Title: Hint3 – Adenosine 5'-monophosphoramidase HINT3, Mus musculus [Q9CPS6]

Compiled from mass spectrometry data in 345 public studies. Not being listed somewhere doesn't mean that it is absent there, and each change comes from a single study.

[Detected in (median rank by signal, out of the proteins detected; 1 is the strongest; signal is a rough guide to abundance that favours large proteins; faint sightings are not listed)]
• hypothalamus [rank 1300 of 6000 (7 studies, 920 to 2900)]
• cortex [rank 1300 of 5400 (2 studies, 830 to 1800)]
• quadriceps muscle [rank 1200 of 4200 (2 studies, 970 to 1500)]
• pancreatic islets [rank 1500 of 5900 (5 studies, 1300 to 2300)]
• pancreas [rank 1600 of 7000 (3 studies, 1600 to 2100)]
• thalamus [rank 1900 of 8800 (1 study)]
• rectus femoris muscle [rank 1100 of 2700 (1 study)]
• cardiomyocytes [rank 1300 of 3900 (2 studies, 1200 to 1300)]
• midbrain [rank 1500 of 5100 (1 study)]
• spinal cord [rank 1300 of 3500 (3 studies, 1200 to 1700)]
• gastrocnemius muscle [rank 1400 of 3800 (4 studies, 1200 to 2500)]
• sciatic nerve [rank 1700 of 5500 (6 studies, 1400 to 2000)]
• gastric epithelial cells [rank 1500 of 4400 (1 study)]
• brown adipose tissue [rank 1600 of 4600 (9 studies, middle half 1400 to 1800)]
• right ventricle [rank 1600 of 4800 (4 studies, 1100 to 1900)]
• adipose tissue [rank 1900 of 6500 (1 study)]
• left ventricle [rank 1700 of 4700 (6 studies, 1200 to 2100)]
• heart infarct border zone [rank 1300 of 2900 (1 study)]
• colon epithelium (Mus musculus with Citrobacter rodentium) [rank 2000 of 6300 (1 study)]
• nucleus accumbens [rank 1800 of 5400 (1 study)]
• gonadal white adipocytes [rank 2200 of 7600 (1 study)]
• liver-recruited macrophages [rank 1800 of 4600 (1 study)]
• heart [rank 1700 of 3900 (27 studies, middle half 1400 to 2000)]
• colon epithelial cells [rank 2000 of 5800 (4 studies, 1800 to 3000)]
• cerebral cortex [rank 2000 of 5600 (12 studies, middle half 1700 to 2700)]
• dentate gyrus [rank 1900 of 4700 (1 study)]
• cerebellum [rank 1900 of 4500 (8 studies, middle half 1700 to 2100)]
• heart left ventricle [rank 2000 of 5000 (3 studies, 1700 to 2900)]
• gonadal adipose tissue [rank 2200 of 6400 (1 study)]
• corpus callosum [rank 2000 of 5100 (2 studies, 1600 to 2300)]
• hippocampus [rank 2000 of 4800 (31 studies, middle half 1800 to 2300)]
• nucleus pulposus [rank 1800 of 4300 (1 study)]
• ventral tegmental area [rank 1600 of 3200 (1 study)]
• subcutaneous adipose tissue [rank 2300 of 6200 (2 studies)]
• peripheral nerve [rank 1600 of 2900 (1 study)]
• tibialis anterior muscle [rank 1600 of 3000 (1 study)]
• brain [rank 2200 of 5200 (38 studies, middle half 1800 to 2900)]
• muscle-tendon junction [rank 1800 of 3400 (1 study)]
• oocytes and preimplantation embryos [rank 1600 of 2600 (1 study)]
• epididymal white adipose tissue [rank 2500 of 6200 (3 studies, 1900 to 3000)]
• astrocytes [rank 2600 of 6800 (2 studies, 1300 to 4000)]
• visceral adipose tissue [rank 2600 of 6400 (2 studies, 2500 to 2600)]
• stomach [rank 2800 of 7700 (3 studies, 2800 to 4100)]
• cortical thymic epithelial cells [rank 1800 of 2900 (1 study)]
• MII oocytes [rank 2400 of 5200 (2 studies, 2000 to 2700)]
• striatum [rank 2300 of 5100 (7 studies, 1000 to 2600)]
• skeletal muscle [rank 2000 of 3700 (8 studies, middle half 1900 to 2300)]
• subcutaneous white adipose tissue [rank 2600 of 6100 (3 studies, 2500 to 2800)]
• kidney tubules [rank 2600 of 6100 (2 studies)]
• late 1-cell embryo [rank 2400 of 5200 (2 studies, 1800 to 3000)]
• soleus muscle [rank 2400 of 4800 (5 studies, 1100 to 3100)]
• neural retina [rank 2500 of 5300 (1 study)]
• muscle [rank 2100 of 3500 (2 studies, 2000 to 2100)]
• frontal cortex [rank 2300 of 4200 (1 study)]
• alveolar macrophages [rank 2200 of 4000 (1 study)]
• round spermatids [rank 2800 of 6100 (2 studies, 2700 to 2800)]
• large intestine [rank 3000 of 7300 (1 study)]
• right atrium [rank 2600 of 5500 (2 studies, 2500 to 2800)]
• dorsal root ganglion [rank 3200 of 7900 (3 studies, 1200 to 3300)]
• cultured hippocampal neurons [rank 2400 of 4400 (1 study)]
• mixed forebrain culture [rank 2100 of 3300 (1 study)]
• left atrium [rank 2700 of 5300 (2 studies, 2200 to 3100)]
• kidney [rank 2700 of 5500 (20 studies, middle half 2100 to 3100)]
• hepatocytes [rank 3200 of 7100 (2 studies, 3100 to 3300)]
• late 2-cell embryo [rank 2800 of 5200 (2 studies, 2100 to 3400)]
• prefrontal cortex [rank 2900 of 5600 (4 studies, 2300 to 3000)]
• hippocampal neurons [rank 3400 of 7300 (2 studies, 3100 to 3600)]
• alveolar type 2 cells [rank 2400 of 3700 (1 study)]
• aorta [rank 2600 of 4400 (3 studies, 2000 to 3000)]
• full-grown oocytes [rank 2500 of 3800 (2 studies, 2000 to 2900)]
• Hoxb8-derived macrophages [rank 2900 of 5100 (2 studies, 2400 to 3300)]
• lung [rank 3300 of 6800 (10 studies, middle half 2700 to 3800)]
• sublingual gland [rank 2500 of 3900 (1 study)]
• spinal cord stem cell cultures [rank 2900 of 4900 (1 study)]
• MIN6 cells [rank 3800 of 8300 (1 study)]
• testis [rank 3900 of 8400 (5 studies, 2800 to 5900)]
• liver [rank 3100 of 5300 (55 studies, middle half 2600 to 3500)]
• Th2 cells [rank 3600 of 7200 (1 study)]
• submandibular gland [rank 2700 of 3900 (1 study)]
• spermatocytes [rank 3600 of 7000 (1 study)]
• blastocyst [rank 3100 of 5200 (2 studies, 2400 to 3900)]
• marginal zone B cells [rank 3000 of 4900 (1 study)]
• splenic marginal zone B cells [rank 3000 of 4900 (1 study)]
• oocytes [rank 2700 of 3900 (3 studies, 2500 to 3800)]
• diaphragm [rank 3400 of 6100 (1 study)]
• intestinal epithelial cells [rank 3700 of 7300 (1 study)]
• kidney glomerulus [rank 4100 of 8800 (1 study)]
• splenic red pulp macrophages [rank 3500 of 6400 (1 study)]
• cortical neurons [rank 3700 of 6900 (3 studies, 3600 to 3800)]
• spinal cord neural stem cells [rank 3200 of 5400 (1 study)]
• retina [rank 3600 of 6700 (4 studies, 3100 to 4600)]
• jejunum [rank 3900 of 7600 (2 studies, 3500 to 4300)]
• BV-2 cells [rank 4100 of 8100 (1 study)]
• glomeruli [rank 4600 of 9700 (1 study)]
• pancreatic epithelial cells [rank 3400 of 5400 (1 study)]
• glomerulus [rank 3700 of 6300 (3 studies, 2900 to 4200)]
• cardiac outflow tract [rank 3800 of 6200 (1 study)]
• lung fibroblasts [rank 4000 of 7100 (1 study)]
• immortalized bone marrow-derived macrophages [rank 3400 of 5100 (1 study)]
• mini-oocytes [rank 3700 of 6000 (1 study)]
• small intestine epithelium [rank 3400 of 4900 (1 study)]
• peritoneal macrophages [rank 4000 of 6800 (1 study)]
• cultured microglia [rank 4000 of 7000 (1 study)]
• CD4+ T cells [rank 3900 of 6500 (2 studies, 3700 to 4100)]
• intestine [rank 4300 of 7800 (2 studies, 3900 to 4700)]
• spinal cord macrophages [rank 4400 of 8400 (1 study)]
• bone marrow-derived macrophages [rank 4200 of 7200 (2 studies, 3700 to 4600)]
• colon [rank 4800 of 8800 (3 studies, 3900 to 5300)]
• microglia [rank 4300 of 7000 (5 studies, 3000 to 5000)]
• liver sinusoidal endothelial cells [rank 4100 of 6500 (1 study)]
• embryonic fibroblasts [rank 4600 of 8300 (4 studies, 3900 to 6200)]
• bEnd.3 cells [rank 3800 of 5600 (1 study)]
• primary neurons [rank 4900 of 9200 (1 study)]
• spleen [rank 4700 of 8200 (6 studies, 2300 to 6400)]
• small intestine [rank 4000 of 6000 (2 studies, 3300 to 4700)]
• forebrain [rank 4700 of 7600 (1 study)]
• embryonic stem cells [rank 4600 of 7200 (1 study)]
• CD8+ T cells [rank 4600 of 7100 (2 studies, 4100 to 5200)]
• C2C12 cells [rank 4700 of 7200 (1 study)]
• cortical astrocytes [rank 4500 of 6500 (1 study)]
• thymus [rank 5100 of 7900 (2 studies, 4700 to 5500)]
• brain endothelial cells [rank 4900 of 7200 (1 study)]
• B16-F10 cells [rank 5100 of 7400 (1 study)]
• ovary [rank 5300 of 7900 (1 study)]
• T cells [rank 5200 of 7400 (1 study)]

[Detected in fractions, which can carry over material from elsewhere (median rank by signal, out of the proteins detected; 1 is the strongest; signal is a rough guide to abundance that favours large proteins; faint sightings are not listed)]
• heart, mitochondria [rank 720 of 3000 (1 study)]
• brain, synaptoneurosomes [rank 860 of 4300 (1 study)]
• brown adipose tissue, mitochondria [rank 1100 of 4300 (1 study)]
• cerebral cortex, synaptosomes [rank 1600 of 8100 (1 study)]
• hippocampus, synaptosomes [rank 1800 of 8100 (1 study)]
• kidney, nuclear extract [rank 1700 of 7200 (1 study)]
• lung, nuclear extract [rank 1800 of 7400 (1 study)]
• liver, nuclear extract [rank 1800 of 6500 (1 study)]
• striatum, synaptosomes [rank 2100 of 7800 (1 study)]
• hippocampus, cytosol [rank 2100 of 7800 (1 study)]
• brain microvessels, microvascular fragments [rank 2500 of 9100 (1 study)]

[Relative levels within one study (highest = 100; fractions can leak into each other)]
• kidney 100, lung 60, thymus 21, spleen 12
• late 1-cell embryo 100, MII oocytes 88, late 2-cell embryo 73, 4-cell embryo 59, down to blastocyst 29
• brain 100, heart 84, gonadal adipose tissue 75, skeletal muscle 63, down to bone marrow 15
• sciatic nerve 100, dorsal spinal cord 95, dorsal root ganglion 35

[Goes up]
• Myc knockout vs control [splenic follicular B cells from mice, sorted and activated in culture with anti-IgM and IL-4 for 24 h]: 1.5-fold (n=3)
• Compound 27 Elovl1 inhibitor (5 days) vs vehicle [cytoplasmic fraction of bone marrow cells from INR leukemic mice co-cultured with bone marrow endothelial cells]: 1.6-fold (n=3)
• 4 weeks vs 1 week of age [brain of C57BL/6J mice]: 2.2-fold (n=9)
• differentiated enterocyte-like state (Wnt inhibition with IWP-2) vs crypt-like state (Wnt stimulation with CHIR99021) [mini-gut organoids grown from mouse Lgr5+ intestinal stem cells in Matrigel]: 2.1-fold (n=3)
• differentiated (Wnt inhibition, IWP-2) vs crypt-like (Wnt stimulation, CHIR99021) [mini-gut organoids grown in Matrigel from mouse Lgr5+ intestinal stem cells]: 2-fold (n=3)
• 4 weeks vs 1 week of age [kidney of C57BL/6J mice]: 2.1-fold (n=10)
• hepatocyte-specific Atg7 knockout vs control [cytoplasmic fraction of livers from 3-month-old C57BL/6 mice]: 1.7-fold
• 24 h 2D culture of primary hepatocytes vs whole liver [primary hepatocytes isolated from liver of adult male C57BL/6NTac mice and 2D-cultured vs liver of adult male C57BL/6NTac mice]: 1.5-fold (n=8)
• zygotene vs leptotene spermatocytes [sorted male germ cells from mouse testis]: 1.8-fold (n=3)

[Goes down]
• activated vs naive [primary B cells from mouse lymph nodes]: 1.7-fold (n=3)
• anti-CD40 + IL-4 (40 h) vs naive [B cells purified from lymph nodes of adult C57BL/6 mice]: 2.1-fold (n=3)
• anti-IgM (40 h) vs naive [B cells purified from lymph nodes of adult C57BL/6 mice]: 1.5-fold (n=3)
• anti-IgM + anti-CD40 + IL-4 (40 h) vs naive [B cells purified from lymph nodes of adult C57BL/6 mice]: 1.6-fold (n=3)
• anti-IgM + IL-4 (40 h) vs naive [B cells purified from lymph nodes of adult C57BL/6 mice]: 2.1-fold (n=3)
• T-cadherin siRNA vs control siRNA [C2C12 mouse myotubes]: 1.5-fold (n=4)
• CRM12 C. rodentium-attached cells (6 dpi) vs uninfected [EpCAM+ colonic epithelial cells sorted from distal colon of C57BL/6 mice]: 1.4-fold (n=3)
• day 3 vs day 0 of reprogramming, wild-type [mouse embryonic fibroblasts and early iPSC colonies during reprogramming with Yamanaka factors]: 2.1-fold (n=3)
• heterozygous Chchd10 mutant knock-in vs wild type [heart tissue of mice]: 1.8-fold (n=4)
• Rbm20-R636Q homozygous (DCM) vs wild type, both given PBS [hearts of mice]: 1.6-fold (n=4)
• Rbm20 P635L knock-in vs wild type [NP-40 soluble fraction of left ventricles of 14-17 week old mice]: 1.4-fold (n=6)
• Rbm20 R636Q knock-in vs wild type [NP-40 soluble fraction of left ventricles of 14-17 week old mice]: 1.9-fold (n=6)
• type 2 diabetes (DMSO vehicle) vs healthy control [hippocampus of adult mice]: 1.7-fold (n=4)
• CDAHFD vs regular chow [liver of mice]: 1.7-fold (n=6)
• Pkp2 conditional knockout vs control [right ventricle of mice]: 1.4-fold (n=5)
• round spermatids vs late diplotene spermatocytes [sorted male germ cells from mouse testis]: 1.5-fold (n=3)
• spared nerve injury vs sham surgery, 14 days after [sciatic nerve of 4-week-old male mice]: 1.6-fold (n=6)
• imiquimod with vehicle gel vs vehicle gel only [back skin of adult mice]: 1.8-fold (n=6)

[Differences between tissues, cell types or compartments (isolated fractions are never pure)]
• isolated brain endothelial cells vs full brain tissue [Mus musculus]: 3.1-fold lower (n=4)
• cTECs vs mTECs [Mus musculus]: 1.4-fold higher (n=3)
• dorsal spinal cord vs dorsal root ganglia [Mus musculus]: 2.7-fold higher (n=6)
• kidney vs brain [Mus musculus]: 1.7-fold lower (n=2)
• liver vs brain [Mus musculus]: 1.6-fold lower (n=2)
• lung vs kidney [Mus musculus]: 1.9-fold lower (n=3)
• pDC vs cDC2 [Mus musculus]: 2.8-fold higher (n=4)